Protein content of flow-sorted barley mitotic chromosomes from root tips [1-336 of 3360]

Mitotic chromosomes of barley cultivar Morex were released from formaldehyde-fixed root tips and purified by flow-cytometric sorting. The DNA was digested with a nuclease to free the proteins, which were digested with trypsin, pre-fractionated and identified by tandem mass spectrometry. Mitotic chromosomes carry histones, condensation factors such as condensin and topoisomerase II, and a coat of nucleolar proteins.

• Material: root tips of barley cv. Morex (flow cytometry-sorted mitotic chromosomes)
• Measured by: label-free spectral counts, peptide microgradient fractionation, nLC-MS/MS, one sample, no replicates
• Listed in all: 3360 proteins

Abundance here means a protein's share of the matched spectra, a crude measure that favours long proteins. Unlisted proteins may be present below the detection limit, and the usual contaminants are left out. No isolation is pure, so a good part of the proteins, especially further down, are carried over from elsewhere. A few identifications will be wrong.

1. A0A287SHN4 Elongation factor 1-alpha  0.37%
2. LOC123448935 Elongation factor 1-alpha  0.37%
3. A0A287SHU0 Elongation factor 1-alpha  0.37%
4. A0A287SHN6 Elongation factor 1-alpha  0.37%
5. A0A287P7S8 Histone H2A  0.34%
6. A0A287P917 Histone H2A  0.34%
7. A0A287P7S3 Histone H2A  0.34%
8. A0A287P891 Histone H2A  0.34%
9. A0A287P912 Histone H2A  0.34%
10. A0A287P7V5 Histone H2A  0.34%
11. A0A287P7V3 Histone H2A  0.34%
12. A0A287SV27 Uncharacterized protein  0.33%
13. A0A287SV80 Uncharacterized protein  0.33%
14. A0A287SV83 Uncharacterized protein  0.33%
15. A0A287SV75 Uncharacterized protein  0.33%
16. A0A287SV78 Uncharacterized protein  0.33%
17. A0A287SV50 Uncharacterized protein  0.33%
18. A0A287P7E4 Elongation factor 1-alpha  0.33%
19. A0A287XJY4 Histone H2A  0.32%
20. A0A287VWE5 Histone H2A  0.31%
21. A0A287VWP0 Histone H2A  0.31%
22. A0A287IZF3 Histone H4  0.3%
23. A0A287TQX6 Histone H4  0.3%
24. A0A287NIW3 Histone H4  0.3%
25. A0A287TB36 Histone H4  0.3%
26. A0A287TAM5 Histone H4  0.3%
27. A0A287S4M7 Histone H4  0.3%
28. A0A287F0Y3 Histone H4  0.3%
29. A0A287M3W2 Histone H4  0.3%
30. A0A287FK93 Histone H4  0.3%
31. A0A287S4M2 Histone H4  0.3%
32. A0A287GNX0 Histone H4  0.3%
33. A0A287J3C4 Histone H4  0.3%
34. A0A287S5P4 Histone H4  0.3%
35. A0A287J570 Histone H4  0.3%
36. A0A287S4H7 Histone H4  0.3%
37. A0A287TAF4 Histone H4  0.3%
38. A0A287TDM0 Histone H4  0.3%
39. A0A287J526 Histone H4  0.3%
40. A0A287TBB2 Histone H4  0.3%
41. A0A287KFH8 Histone H4  0.3%
42. A0A287TR56 Histone H4  0.3%
43. A0A287G553 Histone H4  0.3%
44. A0A287RY47 Histone H4  0.3%
45. A0A287GEQ6 Histone H4  0.3%
46. A0A287G4N4 Histone H4  0.3%
47. A0A287XKV0 Histone H4  0.3%
48. A0A287GFE9 Histone H4  0.3%
49. A0A287PBT3 Histone H4  0.3%
50. A0A287RRB7 HATPase_c domain-containing protein  0.29%
51. A0A287RR43 HATPase_c domain-containing protein  0.29%
52. A0A287P7S0 Histone H2A  0.26%
53. A0A287VYW6 Sucrose synthase  0.24%
54. LOC123412063 Sucrose synthase  0.24%
55. A0A287S131 Histone H2A  0.22%
56. A0A287EW35 Histone domain-containing protein  0.21%
57. A0A287LZY0 Uncharacterized protein  0.21%
58. LOC123406314 Glyceraldehyde-3-phosphate dehydrogenase  0.21%
59. A0A287U7R7 Glyceraldehyde-3-phosphate dehydrogenase  0.21%
60. A0A287U7Z5 Glyceraldehyde-3-phosphate dehydrogenase  0.21%
61. A0A287U800 Gp_dh_N domain-containing protein  0.21%
62. A0A287MTX4 Histone H2A  0.2%
63. A0A287MTW9 Histone H2A  0.2%
64. A0A287TTC1 Phosphoglycerate kinase  0.19%
65. A0A287TT66 Phosphoglycerate kinase  0.19%
66. A0A287TTT7 Phosphoglycerate kinase  0.19%
67. A0A287TTB0 Phosphoglycerate kinase  0.19%
68. A0A287E3S3 Histone H2A  0.19%
69. A0A287E3R9 Histone H2A  0.19%
70. LOC123404383 Histone H2A  0.19%
71. A0A287JEF8 Adenosylhomocysteinase  0.19%
72. A0A287JES9 Adenosylhomocysteinase  0.18%
73. A0A287GJ58 ATP synthase subunit beta  0.18%
74. atp1 ATP synthase subunit alpha  0.17%
75. A0A287E5S2 ATP synthase subunit alpha  0.17%
76. LOC123447601 Histone H2B  0.17%
77. LOC123395310 Predicted protein  0.17%
78. LOC123447856 Histone H2B  0.17%
79. A0A287GDL4 Histone H2B  0.17%
80. A0A287GDL0 Histone H2B  0.17%
81. A0A287GDM9 Histone H2B  0.17%
82. A0A287GDL3 Histone H2B  0.17%
83. A0A287GDK6 Histone H2B  0.17%
84. A0A287SS50 Uncharacterized protein  0.17%
85. M0X5Z1 Uncharacterized protein  0.17%
86. A0A287TJ51 Uncharacterized protein  0.17%
87. A0A287FQR7 Histone H2B  0.17%
88. A0A287FQR5 Histone H2B  0.17%
89. A0A287FSN6 Histone H2B  0.17%
90. M0X5Z0 Uncharacterized protein  0.17%
91. A0A287FSN2 Histone H2B  0.17%
92. M0WQY8 Uncharacterized protein  0.17%
93. A0A287N409 Uncharacterized protein  0.16%
94. LOC123447531 Predicted protein  0.16%
95. A0A287IJH4 Histone H2B  0.16%
96. A0A287JW17 Uncharacterized protein  0.16%
97. A0A287JW01 Uncharacterized protein  0.16%
98. A0A287DWL7 Uncharacterized protein  0.16%
99. A0A287JWA7 Uncharacterized protein  0.16%
100. LOC123424589 Elongation factor 1-alpha  0.16%
101. A0A287JW91 Uncharacterized protein  0.16%
102. M0VD47 Uncharacterized protein  0.16%
103. A0A287R3U8 Clathrin heavy chain  0.16%
104. A0A287R3A1 Clathrin heavy chain  0.16%
105. LOC123434401 Predicted protein  0.16%
106. A0A287WFA2 Uncharacterized protein  0.16%
107. A0A287WF55 Uncharacterized protein  0.16%
108. LOC123444135 ATP synthase subunit beta  0.15%
109. A0A287M3C1 Histone H2B  0.15%
110. LOC123394939 Actin  0.15%
111. A0A287Q706 Uncharacterized protein  0.15%
112. A0A287Q728 Uncharacterized protein  0.15%
113. A0A287NKB2 Clathrin heavy chain  0.15%
114. A0A287NKC6 Clathrin heavy chain  0.15%
115. A0A287NKB7 Clathrin heavy chain  0.15%
116. LOC123452148 Lipoxygenase  0.15%
117. A0A287EGU1 Uncharacterized protein  0.15%
118. LOC123430406 Predicted protein  0.15%
119. A0A287EGT4 Uncharacterized protein  0.15%
120. LOC123429101 Histone H2A  0.15%
121. A0A287SBF4 Histone H2A  0.15%
122. LOC123452177 Histone H2A  0.15%
123. LOC123425799 Histone H2A  0.15%
124. LOC123398932 Predicted protein  0.15%
125. A0A287IKW9 Histone H3  0.14%
126. A0A287VJK8 Histone domain-containing protein  0.14%
127. LOC123426873 Histone H3  0.14%
128. A0A287IKX4 Histone H3  0.14%
129. A0A287XKM1 Histone H3  0.14%
130. A0A287IKW2 Histone H3  0.14%
131. A0A287VJ97 Histone domain-containing protein  0.14%
132. A0A287VJA8 Histone domain-containing protein  0.14%
133. A0A287VJA0 Histone domain-containing protein  0.14%
134. A0A287IKX2 Histone H3  0.14%
135. A0A287Q9M9 Meth_synt_2 domain-containing protein  0.14%
136. A0A287PQV9 Ribos_L4_asso_C domain-containing protein  0.14%
137. A0A287Q710 Enolase_C domain-containing protein  0.14%
138. A0A287S5U2 UTP--glucose-1-phosphate uridylyltransferase  0.14%
139. A0A287SPG0 S5 DRBM domain-containing protein  0.14%
140. M0WNE6 Uncharacterized protein  0.14%
141. A0A287K7G2 Ribosomal_S7 domain-containing protein  0.13%
142. A0A287NGL9 Uncharacterized protein  0.13%
143. M0W8S8 Uncharacterized protein  0.13%
144. A0A287THA2 Uncharacterized protein  0.13%
145. A0A287WJT2 Ribosomal_L7Ae domain-containing protein  0.13%
146. A0A287WJX9 Ribosomal_L7Ae domain-containing protein  0.13%
147. A0A287RUX0 Ribosomal_L7Ae domain-containing protein  0.13%
148. M0VKS2 Ribosomal_L7Ae domain-containing protein  0.13%
149. tub2 Tubulin beta chain  0.13%
150. A0A287UIQ7 DNA topoisomerase 2  0.13%
151. A0A287TPD0 Tubulin beta chain  0.13%
152. A0A287PL95 Uncharacterized protein  0.13%
153. A0A287SQZ2 Methylenetetrahydrofolate reductase  0.12%
154. A0A287M2L0 S5 DRBM domain-containing protein  0.12%
155. M0YIA7 Isocitrate dehydrogenase  0.12%
156. A0A287LTT9 Tubulin beta chain  0.12%
157. A0A287LTY0 Tubulin beta chain  0.12%
158. A0A287PLI5 Uncharacterized protein  0.12%
159. LOC123449463 Predicted protein  0.12%
160. A0A287XXN2 HATPase_c domain-containing protein  0.12%
161. A0A287XXZ5 HATPase_c domain-containing protein  0.12%
162. A0A287LW87 Uncharacterized protein  0.12%
163. A0A287LWA8 Uncharacterized protein  0.12%
164. A0A287XXN6 HATPase_c domain-containing protein  0.12%
165. LOC123444704 phosphoglycerate mutase (2,3-diphosphoglycerate-independent)  0.12%
166. A0A287LW72 Uncharacterized protein  0.12%
167. A0A287XY34 HATPase_c domain-containing protein  0.12%
168. A0A287LW69 Uncharacterized protein  0.12%
169. A0A287XY19 HATPase_c domain-containing protein  0.12%
170. A0A287FZI0 Tubulin beta chain  0.12%
171. A0A287FZH4 Tubulin beta chain  0.12%
172. A0A287FZH6 Tubulin beta chain  0.12%
173. A0A287FZI3 Tubulin beta chain  0.12%
174. tub4 Tubulin beta chain  0.12%
175. tub6 Tubulin beta chain  0.12%
176. A0A287EY96 Ribosomal_L16 domain-containing protein  0.12%
177. LOC123399600 Predicted protein  0.12%
178. A0A287EYB0 Ribosomal_L16 domain-containing protein  0.12%
179. A0A287QVI3 Uncharacterized protein  0.12%
180. A0A287QV74 Uncharacterized protein  0.12%
181. LOC123449003 UDP-glucuronate decarboxylase  0.12%
182. A0A287Q1P1 Tubulin beta chain  0.12%
183. A0A287JHF7 D-3-phosphoglycerate dehydrogenase  0.12%
184. A0A287VTF7 Ribonucleoside-diphosphate reductase  0.11%
185. A0A287VTH3 Ribonucleoside-diphosphate reductase  0.11%
186. LOC123399942 phosphoenolpyruvate carboxylase  0.11%
187. A0A287VTH8 Ribonucleoside-diphosphate reductase  0.11%
188. A0A287RAF3 Uncharacterized protein  0.11%
189. M0YMF1 Tubulin alpha chain  0.11%
190. LOC123406099 S-adenosylmethionine synthase  0.11%
191. A0A287UEZ3 S-adenosylmethionine synthase  0.11%
192. LOC123406276 S-adenosylmethionine synthase  0.11%
193. LOC123405946 S-adenosylmethionine synthase  0.11%
194. M0XNT1 S-adenosylmethionine synthase  0.11%
195. A0A287XSA4 Uncharacterized protein  0.11%
196. M0XFC6 Uncharacterized protein  0.11%
197. A0A287VF44 Uncharacterized protein  0.11%
198. A0A287VFD1 Uncharacterized protein  0.11%
199. A0A287VF68 Uncharacterized protein  0.11%
200. A0A287N0I1 Ribonuclease  0.11%
201. A0A287SHW0 Tubulin beta chain  0.11%
202. A0A287SHT8 Tubulin beta chain  0.11%
203. A0A287V0N0 Elongation factor 1-alpha  0.11%
204. A0A287V0R4 Elongation factor 1-alpha  0.11%
205. M0WVM3 Lipoxygenase  0.11%
206. LOC123447635 Tubulin alpha chain  0.11%
207. A0A287QUI2 KH type-2 domain-containing protein  0.1%
208. A0A287QUE3 KH type-2 domain-containing protein  0.1%
209. tua4 Tubulin alpha chain  0.1%
210. A0A287SGU7 Tubulin alpha chain  0.1%
211. A0A287SGW2 Tubulin alpha chain  0.1%
212. A0A287SGY3 Tubulin alpha chain  0.1%
213. A0A287SGV5 Tubulin alpha chain  0.1%
214. A0A287SGV9 Tubulin alpha chain  0.1%
215. LOC123424599 26S proteasome regulatory subunit 6B homolog  0.1%
216. 615K1.1 Coatomer subunit alpha  0.1%
217. A0A287WX60 Glyceraldehyde-3-phosphate dehydrogenase  0.1%
218. A0A287WXA1 Glyceraldehyde-3-phosphate dehydrogenase  0.1%
219. A0A287WX12 Glyceraldehyde-3-phosphate dehydrogenase  0.1%
220. A0A287JCH4 AAA domain-containing protein  0.099%
221. A0A287JCP7 AAA domain-containing protein  0.099%
222. A0A287MXJ7 Tubulin beta chain  0.099%
223. A0A287MXK3 Tubulin beta chain  0.099%
224. A0A287JCG8 AAA domain-containing protein  0.099%
225. LOC123446308 Actin  0.097%
226. A0A287PJU2 40S ribosomal protein S3a  0.097%
227. A0A287V776 Histone H2A  0.097%
228. A0A287V788 Histone H2A  0.097%
229. M0ZAM5 S-adenosylmethionine synthase  0.096%
230. LOC123411776 Elongation factor 1-gamma 2  0.096%
231. A0A287PR32 40S ribosomal protein SA  0.096%
232. M0XCF8 Uncharacterized protein  0.093%
233. F2DVU2 60S ribosomal protein L13  0.093%
234. LOC123452310 UDP-glucose 6-dehydrogenase  0.093%
235. LOC123406363 Aminopeptidase  0.092%
236. M0XQ24 Uncharacterized protein  0.092%
237. A0A287WRG3 60S ribosomal protein L13  0.091%
238. A0A287NWJ5 Protein disulfide-isomerase  0.091%
239. A0A287NWD9 Protein disulfide-isomerase  0.091%
240. A0A287I0N4 Ribosomal protein L15  0.09%
241. A0A287I0F3 Ribosomal protein L15  0.09%
242. F2DIR3 40S ribosomal protein S4  0.089%
243. A0A287EVH7 40S ribosomal protein S4  0.089%
244. A0A287EVG1 40S ribosomal protein S4  0.089%
245. F2D510 40S ribosomal protein S24  0.088%
246. A0A287U2E9 40S ribosomal protein S24  0.088%
247. A0A287X8K8 40S ribosomal protein S24  0.088%
248. A0A287U2D4 40S ribosomal protein S24  0.088%
249. A0A287E8D4 Histone domain-containing protein  0.088%
250. A0A287G2P9 Histone domain-containing protein  0.088%
251. A0A287TJH8 Histone H2A  0.088%
252. A0A287E8E4 Histone domain-containing protein  0.088%
253. M0XW49 S4 RNA-binding domain-containing protein  0.088%
254. A0A287E8G3 Histone domain-containing protein  0.088%
255. A0A287E8F6 Histone domain-containing protein  0.088%
256. LOC123431137 Malate dehydrogenase  0.087%
257. A0A287IA97 40S ribosomal protein S8  0.086%
258. A0A287H1L2 Uncharacterized protein  0.086%
259. F2D483 40S ribosomal protein S8  0.086%
260. A0A287TJF3 Histone H2A  0.086%
261. A0A287P8D6 Uncharacterized protein  0.085%
262. A0A287TH02 Uncharacterized protein  0.085%
263. A0A287TGY1 Uncharacterized protein  0.085%
264. A0A287P9J5 Uncharacterized protein  0.085%
265. M0URS7 Peptidase_M24 domain-containing protein  0.084%
266. LOC123427074 Uncharacterized protein  0.084%
267. A0A287EZP5 Uncharacterized protein  0.084%
268. A0A287FX80 Uncharacterized protein  0.083%
269. M0V292 Uncharacterized protein  0.083%
270. A0A287FX66 Uncharacterized protein  0.083%
271. M0UL82 Uncharacterized protein  0.083%
272. A0A287FX82 Uncharacterized protein  0.083%
273. F2EEU3 Predicted protein  0.082%
274. A0A287J4S9 Ribosomal_S17_N domain-containing protein  0.082%
275. A0A287J4J4 Ribosomal_S17_N domain-containing protein  0.082%
276. A0A287J4U9 Ribosomal_S17_N domain-containing protein  0.082%
277. A0A287J4T7 Ribosomal_S17_N domain-containing protein  0.082%
278. A0A287J4J0 Ribosomal_S17_N domain-containing protein  0.082%
279. A0A287J4N7 Ribosomal_S17_N domain-containing protein  0.082%
280. A0A287J4K0 Ribosomal_S17_N domain-containing protein  0.082%
281. A0A287J4K8 Ribosomal_S17_N domain-containing protein  0.082%
282. A0A287J4N0 Ribosomal_S17_N domain-containing protein  0.082%
283. A0A287J4V7 Ribosomal_S17_N domain-containing protein  0.082%
284. A0A287J4M0 Ribosomal_S17_N domain-containing protein  0.082%
285. A0A287J4W2 Ribosomal_S17_N domain-containing protein  0.082%
286. A0A287M5E2 Fructose-bisphosphate aldolase  0.081%
287. LOC123447439 Predicted protein  0.08%
288. A0A287WYA4 PfkB domain-containing protein  0.079%
289. A0A287GM94 60S ribosomal protein L18a  0.079%
290. A0A287GM74 60S ribosomal protein L18a  0.079%
291. F2CSX2 60S ribosomal protein L18a  0.079%
292. LOC123403294 26S proteasome non-ATPase regulatory subunit 2 homolog  0.078%
293. A0A287SMB0 H15 domain-containing protein  0.077%
294. A0A287H264 40S ribosomal protein S6  0.077%
295. M0UFA2 60S ribosomal protein L18  0.077%
296. A0A287H8V0 60S ribosomal protein L18  0.077%
297. A0A287H270 40S ribosomal protein S6  0.077%
298. A0A287SM79 H15 domain-containing protein  0.077%
299. A0A287SMG1 H15 domain-containing protein  0.077%
300. A0A287V9D1 Peptidase_M3 domain-containing protein  0.076%
301. LOC123407530 Ribosomal protein  0.076%
302. A0A287QR85 Histone H2A  0.076%
303. A0A287WMZ7 Ribosomal protein  0.076%
304. A0A287T2T8 Uncharacterized protein  0.076%
305. LOC123395235 Predicted protein  0.076%
306. LOC123447527 UDP-glucose 6-dehydrogenase  0.075%
307. A0A287N3Z1 UDP-glucose 6-dehydrogenase  0.075%
308. A0A287SMD8 H15 domain-containing protein  0.074%
309. M0X651 60S ribosomal protein L18a  0.074%
310. A0A287L9L3 60S ribosomal protein L18a  0.074%
311. A0A287SAR3 Lipoxygenase  0.074%
312. A0A287SAQ8 Lipoxygenase  0.074%
313. A0A287SAT1 Lipoxygenase  0.074%
314. LOC123452149 Lipoxygenase  0.074%
315. A0A287H2A2 40S ribosomal protein S6  0.073%
316. A0A287GP67 Uncharacterized protein  0.073%
317. A0A287GP52 Uncharacterized protein  0.073%
318. A0A287GP79 Uncharacterized protein  0.073%
319. A0A287FAC4 Coatomer subunit gamma  0.073%
320. A0A287EWL1 Ribosomal_L18e/L15P domain-containing protein  0.073%
321. M0V6F5 Coatomer subunit gamma  0.073%
322. A0A287FA86 Coatomer subunit gamma  0.073%
323. A0A287GP94 Uncharacterized protein  0.073%
324. A0A287Q2X6 Alanine--tRNA ligase  0.073%
325. A0A287Q2Y4 Alanine--tRNA ligase  0.073%
326. A0A287FA87 Coatomer subunit gamma  0.073%
327. A0A287FA98 Coatomer subunit gamma  0.073%
328. A0A287QLG6 Ribosomal_L2_C domain-containing protein  0.073%
329. A0A287QLW4 Ribosomal_L2_C domain-containing protein  0.073%
330. A0A287M0F4 Ribosomal protein  0.072%
331. A0A287M0G9 Ribosomal protein  0.072%
332. A0A287M0F9 Ribosomal protein  0.072%
333. M0Z1C9 Ribosomal protein  0.072%
334. A0A287T3J0 Uncharacterized protein  0.072%
335. A0A287T3T5 Uncharacterized protein  0.072%
336. A0A287T3K0 Uncharacterized protein  0.072%

Core histones H2A and H4 fill most of the top of the list, consistent with nucleosomal chromatin. Elongation factor 1-alpha nonetheless ranks highest, and an HSP90-like protein follows close behind the histones, showing that the sorted fraction still carries abundant cytoplasmic proteins. Many histone accessions share peptides and so carry identical values.